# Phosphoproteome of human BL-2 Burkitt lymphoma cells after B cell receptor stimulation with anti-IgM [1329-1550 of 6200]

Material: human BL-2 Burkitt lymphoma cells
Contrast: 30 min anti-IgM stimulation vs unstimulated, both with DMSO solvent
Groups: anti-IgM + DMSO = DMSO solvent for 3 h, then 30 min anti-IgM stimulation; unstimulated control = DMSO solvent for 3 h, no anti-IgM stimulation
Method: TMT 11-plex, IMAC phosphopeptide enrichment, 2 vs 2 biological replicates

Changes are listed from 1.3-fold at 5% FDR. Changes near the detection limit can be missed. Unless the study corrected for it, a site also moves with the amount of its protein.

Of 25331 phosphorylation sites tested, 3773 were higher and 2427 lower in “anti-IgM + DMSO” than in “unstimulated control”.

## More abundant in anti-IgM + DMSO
symbol,site,accession,protein,fold change,replicates agreeing
BRCA1,S1336,P38398,Breast cancer type 1 susceptibility protein,2.5x,2/2
SPECC1,S133,Q5M775,Cytospin-B,2.5x,2/2
RPL10,S137,P27635,Large ribosomal subunit protein uL16,2.5x,2/2
RNF168,Y104,Q8IYW5,E3 ubiquitin-protein ligase RNF168,2.5x,2/2
ROCK2,S1379,O75116,Rho-associated protein kinase 2,2.5x,2/2
ZZZ3,S89,Q8IYH5,ZZ-type zinc finger-containing protein 3,2.5x,2/2
HSH2D,S175,Q96JZ2,Hematopoietic SH2 domain-containing protein,2.5x,2/2
NAV1,S1000,Q8NEY1,Neuron navigator 1,2.5x,2/2
PIP4P1,S162,Q86T03,"Type 1 phosphatidylinositol 4,5-bisphosphate 4-phosphatase",2.5x,2/2
ARHGAP30,S728,Q7Z6I6,Rho GTPase-activating protein 30,2.5x,2/2
TENT4B,S484,Q8NDF8,Terminal nucleotidyltransferase 4B,2.5x,2/2
PI4KB,S425,Q9UBF8,Phosphatidylinositol 4-kinase beta,2.5x,2/2
PRKCQ,S657,Q04759,Protein kinase C theta type,2.5x,2/2
LRSAM1,S11,Q6UWE0,E3 ubiquitin-protein ligase LRSAM1,2.5x,2/2
TPD52L2,S84,O43399,Tumor protein D54,2.5x,2/2
VPS13C,S3753,Q709C8,Intermembrane lipid transfer protein VPS13C,2.5x,2/2
TAF6,S532,P49848,Transcription initiation factor TFIID subunit 6,2.5x,2/2
DDX19A,S85,Q9NUU7,ATP-dependent RNA helicase DDX19A,2.5x,2/2
CBLB,Y763,Q13191,E3 ubiquitin-protein ligase CBL-B,2.5x,2/2
TRIO,S2459,O75962,Triple functional domain protein,2.5x,2/2
FAM200A,S546,Q8TCP9,Protein FAM200A,2.5x,2/2
LRRK1,S249,Q38SD2,Leucine-rich repeat serine/threonine-protein kinase 1,2.5x,2/2
HCLS1,T42,P14317,Hematopoietic lineage cell-specific protein,2.5x,2/2
RPS28,S23,P62857,Small ribosomal subunit protein eS28,2.5x,2/2
ZNF296,S52,Q8WUU4,Zinc finger protein 296,2.5x,2/2
CARMIL1,S1290,Q5VZK9,F-actin-uncapping protein LRRC16A,2.5x,2/2
PATZ1,S459,Q9HBE1,"POZ-, AT hook-, and zinc finger-containing protein 1",2.5x,2/2
USP34,T1560,Q70CQ2,Ubiquitin carboxyl-terminal hydrolase 34,2.5x,2/2
DOCK2,S1685,Q92608,Dedicator of cytokinesis protein 2,2.5x,2/2
POLR1A,S1695,O95602,DNA-directed RNA polymerase I subunit RPA1,2.5x,2/2
STIM2,S697,Q9P246,Stromal interaction molecule 2,2.5x,2/2
SECISBP2,Y820,Q96T21,Selenocysteine insertion sequence-binding protein 2,2.5x,2/2
EPS15L1,Y30,Q9UBC2,Epidermal growth factor receptor substrate 15-like 1,2.5x,2/2
EPB41,S684,P11171,Protein 4.1,2.5x,2/2
PRRC2A,T387,P48634,Protein PRRC2A,2.5x,2/2
EIF4B,S16,P23588,Eukaryotic translation initiation factor 4B,2.4x,2/2
RREB1,S175,Q92766,Ras-responsive element-binding protein 1,2.4x,2/2
ATF7IP2,S416,Q5U623,Activating transcription factor 7-interacting protein 2,2.4x,2/2
CEP250,S5,Q9BV73,Centrosome-associated protein CEP250,2.4x,2/2
SYK,Y348,P43405,Tyrosine-protein kinase SYK,2.4x,2/2
NBEAL2,S1364,Q6ZNJ1,Neurobeachin-like protein 2,2.4x,2/2
SHC1,S139,P29353,SHC-transforming protein 1,2.4x,2/2
RPS12,Y127,P25398,Small ribosomal subunit protein eS12,2.4x,2/2
RGS3,S936,P49796,Regulator of G-protein signaling 3,2.4x,2/2
CWC27,Y272,Q6UX04,Spliceosome-associated protein CWC27 homolog,2.4x,2/2
LRRK1,S42,Q38SD2,Leucine-rich repeat serine/threonine-protein kinase 1,2.4x,2/2
LRBA,S2496,P50851,Lipopolysaccharide-responsive and beige-like anchor protein,2.4x,2/2
HYCC2,S430,Q8IXS8,Hyccin 2,2.4x,2/2
PIK3AP1,S575,Q6ZUJ8,Phosphoinositide 3-kinase adapter protein 1,2.4x,2/2
FLII,Y946,Q13045,Protein flightless-1 homolog,2.4x,2/2
DLGAP5,S415,Q15398,Disks large-associated protein 5,2.4x,2/2
L3MBTL3,S675,Q96JM7,Lethal(3)malignant brain tumor-like protein 3,2.4x,2/2
STK10,S13,O94804,Serine/threonine-protein kinase 10,2.4x,2/2
PTPN2,S298,P17706,Tyrosine-protein phosphatase non-receptor type 2,2.4x,2/2
SETD5,S591,Q9C0A6,Histone-lysine N-methyltransferase SETD5,2.4x,2/2
SERBP1,S234,Q8NC51,SERPINE1 mRNA-binding protein 1,2.4x,2/2
RGCC,S97,Q9H4X1,Regulator of cell cycle RGCC,2.4x,2/2
RAB2A,S70,P61019,Ras-related protein Rab-2A,2.4x,2/2
ZUP1,S138,Q96AP4,Zinc finger-containing ubiquitin peptidase 1,2.4x,2/2
LSM1,S123,O15116,U6 snRNA-associated Sm-like protein LSm1,2.4x,2/2
NUP153,S633,P49790,Nuclear pore complex protein Nup153,2.4x,2/2
DOCK6,S1308,Q96HP0,Dedicator of cytokinesis protein 6,2.4x,2/2
RSRC2,S104,Q7L4I2,Arginine/serine-rich coiled-coil protein 2,2.4x,2/2
ARHGEF2,S143,Q92974,Rho guanine nucleotide exchange factor 2,2.4x,2/2
TACC3,T228,Q9Y6A5,Transforming acidic coiled-coil-containing protein 3,2.4x,2/2
SFT2D2,S9,O95562,Vesicle transport protein SFT2B,2.4x,2/2
GIGYF2,S1100,Q6Y7W6,GRB10-interacting GYF protein 2,2.4x,2/2
TOPBP1,S817,Q92547,DNA topoisomerase 2-binding protein 1,2.4x,2/2
SYK,S297,P43405,Tyrosine-protein kinase SYK,2.4x,2/2
FGD4,S702,Q96M96,"FYVE, RhoGEF and PH domain-containing protein 4",2.4x,2/2
UTP14A,Y315,Q9BVJ6,U3 small nucleolar RNA-associated protein 14 homolog A,2.4x,2/2
VPS13C,S737,Q709C8,Intermembrane lipid transfer protein VPS13C,2.4x,2/2
EIF3A,Y4,Q14152,Eukaryotic translation initiation factor 3 subunit A,2.4x,2/2
CHCHD3,S113,Q9NX63,MICOS complex subunit MIC19,2.4x,2/2
STK10,S448,O94804,Serine/threonine-protein kinase 10,2.4x,2/2
CEP192,S1749,Q8TEP8,Centrosomal protein of 192 kDa,2.4x,2/2
PLCG2,S847,P16885,"1-phosphatidylinositol 4,5-bisphosphate phosphodiesterase gamma-2",2.4x,2/2
CEP170,S1270,Q5SW79,Centrosomal protein of 170 kDa,2.4x,2/2
PLEKHA7,S448,Q6IQ23,Pleckstrin homology domain-containing family A member 7,2.4x,2/2
HNRNPK,Y280,P61978,Heterogeneous nuclear ribonucleoprotein K,2.4x,2/2
SPECC1L,S868,Q69YQ0,Cytospin-A,2.4x,2/2
RAB11B,S42,Q15907,Ras-related protein Rab-11B,2.4x,2/2
LIN9,S65,Q5TKA1,Protein lin-9 homolog,2.4x,2/2
MED9,S64,Q9NWA0,Mediator of RNA polymerase II transcription subunit 9,2.4x,2/2
DDHD2,S447,O94830,Triacylglycerol hydrolase DDHD2,2.4x,2/2
MAVS,S222,Q7Z434,Mitochondrial antiviral-signaling protein,2.4x,2/2
TNKS1BP1,S836,Q9C0C2,182 kDa tankyrase-1-binding protein,2.4x,2/2
CLCC1,S438,Q96S66,Chloride channel CLIC-like protein 1,2.4x,2/2
HSPH1,Y643,Q92598,Heat shock protein 105 kDa,2.4x,2/2
BABAM1,S44,Q9NWV8,BRISC and BRCA1-A complex member 1,2.4x,2/2
C1orf198,S246,Q9H425,Uncharacterized protein C1orf198,2.4x,2/2
CARMIL1,S1101,Q5VZK9,F-actin-uncapping protein LRRC16A,2.4x,2/2
SYK,Y526,P43405,Tyrosine-protein kinase SYK,2.4x,2/2
ABLIM1,S655,O14639,Actin-binding LIM protein 1,2.4x,2/2
PRR14,S488,Q9BWN1,Proline-rich protein 14,2.4x,2/2
RRM2B,Y331,Q7LG56,Ribonucleoside-diphosphate reductase subunit M2 B,2.4x,2/2
ARK2N,S143,Q96B23,Protein ARK2N,2.4x,2/2
STAP1,T156,Q9ULZ2,Signal-transducing adaptor protein 1,2.4x,2/2
ERF,S489,P50548,ETS domain-containing transcription factor ERF,2.4x,2/2
AP3D1,S658,O14617,AP-3 complex subunit delta-1,2.4x,2/2
ULK3,S217,Q6PHR2,Serine/threonine-protein kinase ULK3,2.4x,2/2
VAV1,S780,P15498,Proto-oncogene vav,2.4x,2/2
EIF4B,T500,P23588,Eukaryotic translation initiation factor 4B,2.4x,2/2
ATXN2L,S449,Q8WWM7,Ataxin-2-like protein,2.4x,2/2
ITSN2,T755,Q9NZM3,Intersectin-2,2.4x,2/2
HUWE1,S3662,Q7Z6Z7,E3 ubiquitin-protein ligase HUWE1,2.4x,2/2
AFF3,S395,P51826,AF4/FMR2 family member 3,2.4x,2/2
ZNF22,S49,P17026,Zinc finger protein 22,2.4x,2/2
PCM1,S380,Q15154,Pericentriolar material 1 protein,2.4x,2/2
GAREM1,Y453,Q9H706,GRB2-associated and regulator of MAPK protein 1,2.4x,2/2
MTMR10,S751,Q9NXD2,Myotubularin-related protein 10,2.4x,2/2

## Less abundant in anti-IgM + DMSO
gene name,site,protein id,description,fold change,replicates agreeing
EIF5B,T301,O60841,Eukaryotic translation initiation factor 5B,2.1x,2/2
SVIL,S1120,O95425,Supervillin,2.1x,2/2
AURKB,T35,Q96GD4,Aurora kinase B,2.1x,2/2
ZNF460,T387,Q14592,Zinc finger protein 460,2.1x,2/2
HIVEP3,S496,Q5T1R4,Transcription factor HIVEP3,2.1x,2/2
DBNL,S275,Q9UJU6,Drebrin-like protein,2.1x,2/2
BPTF,S2098,Q12830,Nucleosome-remodeling factor subunit BPTF,2.1x,2/2
ANKHD1,T1653,Q8IWZ3,Ankyrin repeat and KH domain-containing protein 1,2.1x,2/2
EP400,T2322,Q96L91,E1A-binding protein p400,2.1x,2/2
STK10,S454,O94804,Serine/threonine-protein kinase 10,2.1x,2/2
DCP1A,T401,Q9NPI6,mRNA-decapping enzyme 1A,2.1x,2/2
NIPBL,T724,Q6KC79,Nipped-B-like protein,2.1x,2/2
NUP153,S257,P49790,Nuclear pore complex protein Nup153,2.1x,2/2
ABLIM1,S426,O14639,Actin-binding LIM protein 1,2.1x,2/2
NEIL3,S461,Q8TAT5,Endonuclease 8-like 3,2.1x,2/2
GTSE1,S734,Q9NYZ3,G2 and S phase-expressed protein 1,2.1x,2/2
RIF1,T409,Q5UIP0,Telomere-associated protein RIF1,2.1x,2/2
EIF4B,S433,P23588,Eukaryotic translation initiation factor 4B,2x,2/2
ARHGAP19,S386,Q14CB8,Rho GTPase-activating protein 19,2x,2/2
CDC7,S27,O00311,Cell division cycle 7-related protein kinase,2x,2/2
SNRNP70,S211,P08621,U1 small nuclear ribonucleoprotein 70 kDa,2x,2/2
SUGP1,T132,Q8IWZ8,SURP and G-patch domain-containing protein 1,2x,2/2
CDCA8,T189,Q53HL2,Borealin,2x,2/2
GTF2E2,T19,P29084,Transcription initiation factor IIE subunit beta,2x,2/2
RHBDF2,S177,Q6PJF5,Inactive rhomboid protein 2,2x,2/2
HIVEP1,S2682,P15822,Zinc finger protein 40,2x,2/2
EML4,S138,Q9HC35,Echinoderm microtubule-associated protein-like 4,2x,2/2
ANKS1A,S626,Q92625,Ankyrin repeat and SAM domain-containing protein 1A,2x,2/2
ZNF711,S459,Q9Y462,Zinc finger protein 711,2x,2/2
LRRFIP2,S320,Q9Y608,Leucine-rich repeat flightless-interacting protein 2,2x,2/2
GTSE1,S480,Q9NYZ3,G2 and S phase-expressed protein 1,2x,2/2
SETX,S1621,Q7Z333,Probable helicase senataxin,2x,2/2
RBM27,T888,Q9P2N5,RNA-binding protein 27,2x,2/2
ATXN2L,S306,Q8WWM7,Ataxin-2-like protein,2x,2/2
CDKN2AIP,T346,Q9NXV6,CDKN2A-interacting protein,2x,2/2
TUT7,S172,Q5VYS8,Terminal uridylyltransferase 7,2x,2/2
EHMT1,T311,Q9H9B1,Histone-lysine N-methyltransferase EHMT1,2x,2/2
INO80E,T90,Q8NBZ0,INO80 complex subunit E,2x,2/2
SRFBP1,S349,Q8NEF9,Serum response factor-binding protein 1,2x,2/2
PCF11,S624,O94913,Pre-mRNA cleavage complex 2 protein Pcf11,2x,2/2
KPNA2,S24,P52292,Importin subunit alpha-1,2x,2/2
SPICE1,S548,Q8N0Z3,Spindle and centriole-associated protein 1,2x,2/2
USP36,S464,Q9P275,Ubiquitin carboxyl-terminal hydrolase 36,2x,2/2
TNFRSF17,S94,Q02223,Tumor necrosis factor receptor superfamily member 17,2x,2/2
CDK13,S1054,Q14004,Cyclin-dependent kinase 13,2x,2/2
ZNF84,S128,P51523,Zinc finger protein 84,2x,2/2
SSH1,S971,Q8WYL5,Protein phosphatase Slingshot homolog 1,2x,2/2
INTS10,S388,Q9NVR2,Integrator complex subunit 10,2x,2/2
PRR12,S1077,Q9ULL5,Proline-rich protein 12,2x,2/2
MRGBP,S195,Q9NV56,MRG/MORF4L-binding protein,2x,2/2
MAST2,S1429,Q6P0Q8,Microtubule-associated serine/threonine-protein kinase 2,2x,2/2
PRR12,S917,Q9ULL5,Proline-rich protein 12,2x,2/2
TMEM131L,S1212,A2VDJ0,Transmembrane protein 131-like,2x,2/2
TESPA1,S151,A2RU30,Protein TESPA1,2x,2/2
TNKS1BP1,S983,Q9C0C2,182 kDa tankyrase-1-binding protein,2x,2/2
MTCL2,S1482,O94964,Microtubule cross-linking factor 2,2x,2/2
UBAP2L,S416,Q14157,Ubiquitin-associated protein 2-like,2x,2/2
NCOA7,T358,Q8NI08,Nuclear receptor coactivator 7,2x,2/2
CDCA2,S120,Q69YH5,Cell division cycle-associated protein 2,2x,2/2
EIF2A,T518,Q9BY44,Eukaryotic translation initiation factor 2A,2x,2/2
DYNC1LI2,S446,O43237,Cytoplasmic dynein 1 light intermediate chain 2,2x,2/2
ZC3HAV1,S335,Q7Z2W4,Zinc finger CCCH-type antiviral protein 1,2x,2/2
CDC73,S178,Q6P1J9,Parafibromin,2x,2/2
CKAP4,S17,Q07065,Cytoskeleton-associated protein 4,2x,2/2
INTS10,T379,Q9NVR2,Integrator complex subunit 10,2x,2/2
NSD2,T544,O96028,Histone-lysine N-methyltransferase NSD2,2x,2/2
RNF40,T557,O75150,E3 ubiquitin-protein ligase BRE1B,2x,2/2
HIVEP1,S1884,P15822,Zinc finger protein 40,2x,2/2
CTU1,T332,Q7Z7A3,Cytoplasmic tRNA 2-thiolation protein 1,2x,2/2
TMPO,S158,P42166,"Lamina-associated polypeptide 2, isoform alpha",2x,2/2
ARHGAP24,T451,Q8N264,Rho GTPase-activating protein 24,2x,2/2
CCDC88A,S1702,Q3V6T2,Girdin,2x,2/2
ATXN2,T741,Q99700,Ataxin-2,2x,2/2
ARHGDIA,S47,P52565,Rho GDP-dissociation inhibitor 1,2x,2/2
ZC3H11A,T321,O75152,Zinc finger CCCH domain-containing protein 11A,2x,2/2
HIVEP1,S1213,P15822,Zinc finger protein 40,2x,2/2
NEDD4L,S479 and/or S483,Q96PU5,E3 ubiquitin-protein ligase NEDD4-like,2x,2/2
RAD51AP1,S280,Q96B01,RAD51-associated protein 1,2x,2/2
EXOSC10,T846,Q01780,Exosome complex component 10,2x,2/2
ARHGAP19,S470,Q14CB8,Rho GTPase-activating protein 19,2x,2/2
RPL26,S32,P61254,Large ribosomal subunit protein uL24,2x,2/2
PBK,S32,Q96KB5,Lymphokine-activated killer T-cell-originated protein kinase,2x,2/2
TCOF1,S328,Q13428,Treacle protein,2x,2/2
GAPVD1,S466,Q14C86,GTPase-activating protein and VPS9 domain-containing protein 1,2x,2/2
P2RY8,S324,Q86VZ1,S-geranylgeranyl-glutathione receptor P2RY8,2x,2/2
HIVEP3,S2373,Q5T1R4,Transcription factor HIVEP3,2x,2/2
FBXO28,S357,Q9NVF7,F-box only protein 28,2x,2/2
ATXN2L,S409,Q8WWM7,Ataxin-2-like protein,2x,2/2
CSNK1A1,T321,P48729,Casein kinase I isoform alpha,2x,2/2
TOR1AIP2,S93,Q8NFQ8,Torsin-1A-interacting protein 2,2x,2/2
NSDHL,T22,Q15738,"Sterol-4-alpha-carboxylate 3-dehydrogenase, decarboxylating",2x,2/2
MKI67,S1679,P46013,Proliferation marker protein Ki-67,2x,2/2
ALKBH5,S384,Q6P6C2,RNA demethylase ALKBH5,2x,2/2
MAP4,T917,P27816,Microtubule-associated protein 4,2x,2/2
DYNC1LI2,S443,O43237,Cytoplasmic dynein 1 light intermediate chain 2,2x,2/2
ZC3HC1,T28,Q86WB0,Zinc finger C3HC-type protein 1,2x,2/2
LIN54,S150,Q6MZP7,Protein lin-54 homolog,2x,2/2
RIMS2,S513,Q9UQ26,Regulating synaptic membrane exocytosis protein 2,2x,2/2
C2orf49,T198,Q9BVC5,Ashwin,2x,2/2
CDC6,S122,Q99741,Cell division control protein 6 homolog,2x,2/2
DLGAP5,S725,Q15398,Disks large-associated protein 5,2x,2/2
CUSTOS,T211,Q96C57,Protein CUSTOS,2x,2/2
MKI67,S538,P46013,Proliferation marker protein Ki-67,2x,2/2
SETD2,T1872,Q9BYW2,Histone-lysine N-methyltransferase SETD2,2x,2/2
SP1,S617,P08047,Transcription factor Sp1,2x,2/2
SRFBP1,S367,Q8NEF9,Serum response factor-binding protein 1,2x,2/2
ORC2,T226,Q13416,Origin recognition complex subunit 2,2x,2/2
RBL1,T369,P28749,Retinoblastoma-like protein 1,2x,2/2
DOCK2,S1731,Q92608,Dedicator of cytokinesis protein 2,2x,2/2
ZC3H13,S393,Q5T200,Zinc finger CCCH domain-containing protein 13,2x,2/2
SUZ12,T418,Q15022,Polycomb protein SUZ12,2x,2/2